Proteins co-purifying with TAP-tagged RBSR2 versus TAP-GFP in Trypanosoma brucei bloodstream forms

RBSR2 is an RNA-binding protein with an SR (serine-arginine) domain in Trypanosoma brucei, where all protein-coding mRNAs are processed by spliced-leader trans splicing. The protein was TAP-tagged at its endogenous locus in cultured bloodstream-form parasites. It was purified on IgG beads, released by TEV protease and compared with an inducibly expressed TAP-GFP control.

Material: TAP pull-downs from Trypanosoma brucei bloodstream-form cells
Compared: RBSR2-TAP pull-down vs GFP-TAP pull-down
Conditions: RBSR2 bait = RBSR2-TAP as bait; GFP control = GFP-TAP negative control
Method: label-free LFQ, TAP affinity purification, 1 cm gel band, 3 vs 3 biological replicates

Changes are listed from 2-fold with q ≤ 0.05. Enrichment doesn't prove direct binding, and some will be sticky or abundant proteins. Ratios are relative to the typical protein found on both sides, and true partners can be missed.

Of 83 proteins tested, 40 were enriched.

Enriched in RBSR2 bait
Id	Name	Factor	Consistent replicates
Tb927.7.3880	protein kinase, putative	410×	3/3
Tb927.4.3400	hypothetical protein, conserved	130×	3/3
Tb927.10.16120	inosine-5-monophosphate dehydrogenase,IMP dehydrogenase	5.6×	3/3
Tb927.3.4720	dynamin, putative,vacuolar sortin protein 1, putative	5.5×	3/3
Tb927.10.6050	clathrin heavy chain (CHC)	4.3×	3/3
Tb927.10.5370	40S ribosomal protein S10, putative	3.8×	3/3
Tb927.5.2080	guanosine monophosphate reductase, putative	3.2×	3/3
Tb927.10.1100	60S ribosomal protein L9, putative	3.1×	3/3
Tb927.11.9720	40S ribosomal protein S27, putative	2.9×	3/3
Tb927.9.10770		2.9×	3/3
Tb927.6.4980	40S ribosomal protein S14 (RPS14)	2.8×	3/3
Tb927.9.15150	unspecified product	2.7×	3/3
Tb927.9.5690	60S acidic ribosomal protein, putative	2.7×	3/3
Tb927.10.14710	40S ribosomal protein S2, putative (RPS2)	2.6×	3/3
Tb927.11.2060	60S acidic ribosomal subunit protein, putative	2.5×	3/3
Tb927.11.11370	receptor for activated C kinase 1 (RACK1)	2.4×	3/3
Tb927.11.9710	60S ribosomal protein L10a, putative (RPL10A)	2.3×	3/3

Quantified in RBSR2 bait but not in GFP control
Id	Description	Replicates detected
Tb927.9.6320	unspecified product	3/3
Tb927.7.1390	RNA-binding protein, putative (RBSR2)	3/3
Tb927.10.15290	hypothetical protein, conserved	3/3
Tb927.4.4060	hypothetical protein, conserved	3/3
Tb927.8.900	splicing factor TSR1 (TSR1)	3/3
Tb927.6.2640	importin alpha subunit, putative (TbKap60)	3/3
Tb11.v5.0564	protein kinase, putative	3/3
Tb927.4.310	hypothetical protein, conserved	3/3
Tb927.3.690	protein kinase, putative	3/3
Tb927.8.8270	hypothetical protein, conserved	3/3
Tb927.2.5240	PRP19-like protein, putative (TbPRP19)	3/3
Tb927.7.2570	guide RNA associated protein, GAP2	3/3
Tb927.9.13990	RNA-binding protein, putative (DRBD2)	3/3
Tb927.10.11390	60S ribosomal protein L6, putative	3/3
Tb927.2.3800	guide RNA associated protein, GAP1,MRB1-associated protein	3/3
Tb927.10.8430	40S ribosomal protein S12, putative	3/3
Tb927.9.9950	hypothetical protein, conserved	3/3
Tb927.2.4710	RNA-binding protein, putative (TRRM1)	3/3
Tb927.10.1990	major vault protein, putative (MVP)	3/3
Tb927.4.2890	hypothetical protein, conserved	3/3
Tb927.3.1610	protein kinase, putative	3/3
Tb927.7.240	40S ribosomal protein S33, putative	3/3
Tb927.9.8720	fructose-1,6-bisphosphatase (FBPase)	3/3

The bait itself, the SR-domain splicing factor TSR1, importin alpha, the major vault protein and two protein kinases were detected with RBSR2 but not in the GFP control. A third protein kinase is the most strongly enriched protein. Ribosomal proteins are only modestly enriched and may partly be non-specific background common to RNA-binding protein purifications. The GFP control replicates were technical repeats, not independent biological preparations.